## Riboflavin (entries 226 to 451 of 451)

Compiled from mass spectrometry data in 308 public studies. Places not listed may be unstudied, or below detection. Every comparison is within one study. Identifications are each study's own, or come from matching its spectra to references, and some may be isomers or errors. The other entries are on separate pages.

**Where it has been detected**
hematopoietic stem and progenitor cells (Mus musculus) — 1 study
cerebrospinal fluid (Mus musculus) — 1 study
intestinal epithelial cells (Mus musculus) — 1 study
Fh1fl/fl cells (Mus musculus) — 1 study
Fh1-/- cells (Mus musculus) — 1 study
hypothalamus neurons (Mus musculus) — 1 study
bone marrow-derived macrophages (Mus musculus) — 1 study
CD8+ T cells (Mus musculus) — 1 study
cecal contents (Mus musculus with Eggerthella lenta) — 1 study
large intestine contents (Mus musculus) — 1 study
large intestine contents (Mus musculus with Eggerthella lenta) — 1 study
small intestine contents (Mus musculus with Eggerthella lenta) — 1 study
cultured kidney cells (Mus musculus) — 1 study
fetal brain (Mus musculus) — 1 study
fetal liver (Mus musculus) — 1 study
embryonic liver (Mus musculus) — 1 study
embryonic cerebrospinal fluid (Mus musculus) — 1 study
colon mucosa (Mus musculus) — 1 study
extraocular muscle (Mus musculus) — 1 study
bladder (Mus musculus) — 1 study
stomach contents (Mus musculus) — 1 study
proximal small intestine contents (Mus musculus) — 1 study
mid small intestine contents (Mus musculus) — 1 study
distal small intestine contents (Mus musculus) — 1 study
extensor digitorum longus muscle (Mus musculus) — 1 study
soleus muscle (Mus musculus) — 1 study
lung tumor-derived cell lines (Mus musculus) — 1 study
small cell lung cancer cells (Mus musculus) — 1 study
small intestine lumen (Mus sp.) — 1 study
large intestine lumen (Mus sp.) — 1 study
several tissues (Nephrolepis auriculata) — 1 study
leaf (Nicotiana benthamiana) — 1 study
several tissues (Nyssa sinensis) — 1 study
leaf (Ocimum basilicum) — 1 study
plant tissue (Oenanthe javanica) — 1 study
plant tissue (Opuntia dillenii) — 1 study
leaf (Origanum vulgare) — 1 study
plant tissue (Ormosia hosiei) — 1 study
ear (Oryctolagus cuniculus) — 1 study
mixed tissues (Oryza sativa) — 1 study
flag leaf (Oryza sativa) — 1 study
leaf (Oryza sativa) — 1 study
rumen fluid (Ovis aries) — 1 study
rumen liquid (Ovis aries) — 1 study
gill (Palaemon serratus) — 1 study
gonad (Palaemon serratus) — 1 study
hepatopancreas (Palaemon serratus) — 1 study
nervous gland (Palaemon serratus) — 1 study
plant tissue (Passiflora edulis) — 1 study
cultured cells (Penicillium sp.) — 1 study
plant tissue (Perilla frutescens) — 1 study
fruit (Persea americana) — 1 study
plant tissue (Persicaria chinensis) — 1 study
fruit (Phoenix dactylifera) — 1 study
plant tissue (Phyllostachys edulis) — 1 study
whole plant tissues (Physcomitrium patens) — 1 study
plant tissue (Pithecellobium dulce) — 1 study
cultured cells (Plasmodium falciparum) — 1 study
infected red blood cells (Plasmodium falciparum) — 1 study
plant tissue (Platycodon grandiflorus) — 1 study
plant tissue (Pleuropterus multiflorus) — 1 study
plant tissue (Polygonatum cyrtonema) — 1 study
cultured cells (Porphyromonas gingivalis) — 1 study
plant tissue (Portulaca oleracea) — 1 study
several tissues (Pterocarpus macrocarpus) — 1 study
plant tissue (Quercus aliena) — 1 study
several tissues (Raphanus sativus) — 1 study
urine (Rattus norvegicus) — 1 study
cecum (Rattus norvegicus) — 1 study
cecal contents (Rattus norvegicus) — 1 study
liver (Rattus norvegicus) — 1 study
amniotic fluid (Rattus norvegicus) — 1 study
hippocampus (Rattus norvegicus) — 1 study
right ventricle (Rattus norvegicus) — 1 study
lung (Rattus norvegicus) — 1 study
cerebrospinal fluid (Rattus norvegicus) — 1 study
blood serum (Rattus norvegicus) — 1 study
cerebral cortex (Rattus norvegicus) — 1 study
feces (Rhinoceros unicornis) — 1 study
plant tissue (Rhynchosia volubilis) — 1 study
plant tissue (Robinia pseudoacacia) — 1 study
plant tissue (Rosa multiflora) — 1 study
plant tissue (Rostellularia procumbens) — 1 study
yeast (Saccharomyces cerevisiae) — 1 study
mixed tissues (Sagittaria trifolia) — 1 study
plant tissue (Salix chienii) — 1 study
plant tissue (Schisandra chinensis) — 1 study
adult female worms (Schistosoma mansoni) — 1 study
plant tissue (Scutellaria barbata) — 1 study
plant tissue (Sedum alfredii) — 1 study
plant tissue (Selaginella moellendorffii) — 1 study
plant tissue (Sesbania cannabina) — 1 study
leaf (Solanum lycopersicum) — 1 study
seedling (Solanum lycopersicum) — 1 study
plant tissue (Solanum nigrum) — 1 study
several tissues (Solidago canadensis) — 1 study
root (Sorghum bicolor) — 1 study
whole animal (Squamata) — 1 study
plant tissue (Stemona japonica) — 1 study
cultured cells (Streptomyces coelicolor) — 1 study
plant tissue (Tamarindus indica) — 1 study
mixed tissues (Taxus wallichiana) — 1 study
larva (Tenebrio molitor) — 1 study
mixed tissues (Toxicodendron succedaneum) — 1 study
plant tissue (Triadica sebifera) — 1 study
several tissues (Triticum aestivum) — 1 study
bread (Triticum aestivum) — 1 study
flour (Triticum aestivum) — 1 study
flag leaf (Triticum aestivum) — 1 study
flour (Triticum durum) — 1 study
plant tissue (Vachellia farnesiana) — 1 study
cultured cells (Vibrio cholerae) — 1 study
venom (Vipera) — 1 study
grape (Vitis vinifera) — 1 study
plant tissue (Wisteria sinensis) — 1 study
tadpole (Xenopus tropicalis) — 1 study
whole tadpole (Xenopus tropicalis) — 1 study
young ear (Zea mays) — 1 study
several tissues (Zea mays) — 1 study
corn-based feed (Zea mays) — 1 study
leaf (Zea mays) — 1 study
small intestine contents (microbial community with Mus musculus) — 1 study
cecal contents (microbial community with Mus musculus) — 1 study
gut microbiome culture (microbial community) — 1 study
environmental samples (microbial community) — 1 study
teriyaki sauce (microbial community) — 1 study
river water (microbial community) — 1 study
sewage sludge (microbial community) — 1 study
coastal seawater (microbial community) — 1 study
feces (microbial community with Mus musculus) — 1 study
vinegar (microbial community) — 1 study
feces (microbial community with Ceratotherium simum) — 1 study
open ocean surface seawater (microbial community) — 1 study
small intestine lumen (microbial community with Homo sapiens) — 1 study
stool (microbial community with Homo sapiens) — 1 study
sea ice (microbial community) — 1 study
seawater (microbial community) — 1 study
hot pepper sauce (food fermentation metagenome) — 1 study
yogurt (food fermentation metagenome) — 1 study
bird supplement (food metagenome) — 1 study
truffle salt (food metagenome) — 1 study
crostini bread (food metagenome) — 1 study
infant formula (food metagenome) — 1 study
fermented tea (food metagenome) — 1 study
candy bar (food metagenome) — 1 study
prepared food (food metagenome) — 1 study
cooked mushrooms (food metagenome) — 1 study
stuffed mushrooms (food metagenome) — 1 study
vegetable curry (food metagenome) — 1 study
beverage (various beverage source organisms) — 1 study
food (various food source organisms) — 1 study

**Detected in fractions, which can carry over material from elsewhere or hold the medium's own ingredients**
culture medium (Mus musculus) — 3 studies
cultured cells, culture medium (Acutalibacter muris) — 1 study
cultured cells, culture medium (Akkermansia muciniphila) — 1 study
cultured cells, culture medium (Bacteroides caecimuris) — 1 study
cultured cells, culture medium (Bifidobacterium animalis) — 1 study
cultured cells, culture medium (Blautia coccoides) — 1 study
cultured cells, culture medium (Clostridium innocuum) — 1 study
cultured cells, culture medium (Enterocloster clostridioformis) — 1 study
cultured cells, culture medium (Enterococcus faecalis) — 1 study
cultured cells, culture medium (Flavonifractor plautii) — 1 study
BeWo cells, culture medium (Homo sapiens) — 1 study
cardiac fibroblasts, culture medium (Homo sapiens) — 1 study
BT-474 cells, culture medium (Homo sapiens) — 1 study
CAR-T cells, culture medium (Homo sapiens) — 1 study
erythrocyte culture medium, culture medium (Homo sapiens) — 1 study
erythrocyte culture medium, culture medium (Homo sapiens with Babesia divergens) — 1 study
cultured cells, culture medium (Limosilactobacillus reuteri) — 1 study
cultured cells, culture medium (Muribaculum intestinale) — 1 study
cultured cells, culture medium (Phaeodactylum tricornutum) — 1 study
cultured cells, culture medium (Turicimonas muris) — 1 study
fermenting apple juice, particulate matter (microbial community with Malus domestica) — 1 study
fermenting apple juice, supernatant (microbial community with Malus domestica) — 1 study

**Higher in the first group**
septic shock vs ambulatory controls — plasma from adult humans — 2.3-fold (n=19)
bacteremia without sepsis vs ambulatory controls — plasma from adult humans — 2.3-fold (n=18)
cardiogenic shock vs ambulatory controls — plasma from adult humans — 2.3-fold (n=19)
LPS priming and ATP stimulation vs untreated — bone marrow-derived macrophages from mice, cultured with L929-conditioned medium — 3-fold (n=4)
0.05 µM rotenone vs untreated (24 h) — human BT-474 breast cancer cells — 2.1-fold (n=3)
0.1 µM rotenone vs untreated (24 h) — human BT-474 breast cancer cells — 1.9-fold (n=3)
1 µM rotenone vs untreated (24 h) — human BT-474 breast cancer cells — 2-fold (n=3)
40 µM rotenone vs untreated (24 h) — human BT-474 breast cancer cells — 1.6-fold (n=3)
5 µM Fasnall vs vehicle — human BT-474 breast cancer cells — 1.5-fold (n=3)
10 µM Fasnall vs vehicle — human BT-474 breast cancer cells — 1.8-fold (n=3)
20 µM Fasnall vs vehicle — human BT-474 breast cancer cells — 1.9-fold (n=3)
40 µM Fasnall vs vehicle — human BT-474 breast cancer cells — 2.4-fold (n=3); this study has 3 more such comparisons
24 h after C. difficile challenge vs before challenge — cecal content of cefoperazone-treated adult C57BL/6 mice — 5.8-fold (n=7)
30 h after C. difficile challenge vs before challenge — cecal content of cefoperazone-treated adult C57BL/6 mice — 8.4-fold (n=7)
five-member bacterial community vs germ-free — cecal contents of adult male Swiss Webster mice — 5.8-fold (n=9)
six-member bacterial community vs germ-free — cecal contents of adult male Swiss Webster mice — 12-fold (n=9)
conventional microbiota vs germ-free — cecal contents of adult male Swiss Webster mice — 40-fold (n=3)
Anaerostipes sp. mono-colonization vs germ-free — cecal contents of adult male Swiss Webster mice — 9.5-fold (n=8); this study has 2 more such comparisons
simplified microbiota colonization vs germ-free — cecum content of 12-week-old mice — 2.1-fold (n=8)
SPF microbiota colonization vs germ-free — cecum content of 12-week-old mice — 3-fold (n=7)
high-fat high-sucrose (western) diet vs chow diet — cecum of male C57BL/6J mice — 3-fold (n=3)
histone H3 H113N mutant vs wild type — Saccharomyces cerevisiae cells grown in synthetic complete medium — 1.9-fold (n=5)
GSH1 deletion vs wild type — Saccharomyces cerevisiae cells grown in synthetic complete medium — 2.4-fold (n=5)
12 days vs 0 days after inoculation — spent medium from axenic Phaeodactylum tricornutum cultures — 8.7-fold (n=4)
Clostridium innocuum culture vs uninoculated medium — culture supernatant of Clostridium innocuum grown anaerobically in modified BHI broth vs uninoculated modified BHI broth processed like culture supernatants — 1.5-fold (n=4)
Enterococcus faecalis culture vs uninoculated medium — culture supernatant of Enterococcus faecalis grown anaerobically in modified BHI broth vs uninoculated modified BHI broth processed like culture supernatants — 1.5-fold (n=4)
early stage ESCC tumour vs normal tissue — esophageal mucosa tissue from people with or without esophageal squamous cell carcinoma — 5.3-fold (n=16)
six-member bacterial community vs germ-free — feces of adult male Swiss Webster mice — 8.7-fold (n=3)
conventional microbiota vs germ-free — feces of adult male Swiss Webster mice — 15-fold (n=3)
Anaerostipes sp. mono-colonization vs germ-free — feces of adult male Swiss Webster mice — 4.9-fold (n=8)
Citrobacter portucalensis mono-colonization vs germ-free — feces of adult male Swiss Webster mice — 7.6-fold (n=8); this study has 2 more such comparisons
anoxia (0.1% O2) vs normoxia (21% O2) — human HCT-116 colorectal cancer cells, aqueous-phase metabolite extract — 1.8-fold (n=10)
CHCHD10 S55L mutant vs wild type at 225 days — heart tissue of mice — 1.9-fold (n=5)
P. falciparum-infected vs uninfected red blood cells, both untreated — magnetically purified Plasmodium falciparum 3D7 trophozoite-infected human red blood cells vs uninfected human red blood cells — 15-fold (n=3, technical repeats)
hyperoxia (>95% O2) vs room air, saline-treated — lungs of adult female C57BL/6 mice — 2-fold (n=3)
Babesia divergens infection vs uninfected — human A+ erythrocyte cultures (pellets) — 2.7-fold (n=3)
conventional microbiota vs germ-free — urine of adult male Swiss Webster mice — 2.1-fold (n=3)

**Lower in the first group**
albiflorin vs saline, in chronically stressed rats — plasma of adult male Sprague-Dawley rats — 2.5-fold (n=8)
conventional microbiota vs germ-free — serum of adult male Swiss Webster mice — 3.8-fold (n=3)
low-fiber purified diet vs chow, both with anti-PD-1 — serum of female C57BL/6J mice bearing subcutaneous tumors — 1.7-fold (n=8)
amoxicillin vs vehicle — luminal contents of the cecum of C57BL/6 mice — 13-fold (n=6)
amoxicillin vs vehicle — luminal contents of the colon of C57BL/6 mice — 7.1-fold (n=5)
15 h after SAM withdrawal vs 0 h — SAM1 SAM2 double-knockout Saccharomyces cerevisiae cells (CEN.PK) — 3.7-fold (n=3)
amoxicillin vs vehicle — luminal contents of the distal small intestine of C57BL/6 mice — 1.9-fold (n=6)
Escherichia coli colonization vs germ-free — feces of germ-free C57BL/6 mice — 2-fold (n=3)
high temperature vs control temperature, 7 days — flag leaves of bread wheat cultivar Sonalika — 1.5-fold (n=6)
high temperature vs control temperature, 7 days — flag leaves of stay-green bread wheat genotype — 1.7-fold (n=6)
male vs female gonads — gonads of adult male Palaemon serratus prawns vs gonads of adult female Palaemon serratus prawns — 26-fold (n=10)
cecal ligation and puncture sepsis (24 h) vs sham, both given 12C-serine — kidney of adult mice — 1.6-fold (n=4)
raga-1 RNAi vs empty vector RNAi, in RSP-6 overexpressing animals — L1 larvae of Caenorhabditis elegans overexpressing RSP-6 — 1.7-fold (n=3)
starvation (4 h) vs feeding (4 h), both empty vector RNAi — L1 larvae of Caenorhabditis elegans — 2.8-fold (n=3)
high-fat diet with 1.5% BHA vs high-fat diet alone — liver of adult male and female C57BL/6J mice — 2.3-fold (n=14)

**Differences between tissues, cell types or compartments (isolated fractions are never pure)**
tumor interstitial fluid vs plasma — Mus musculus — 18-fold higher (n=14)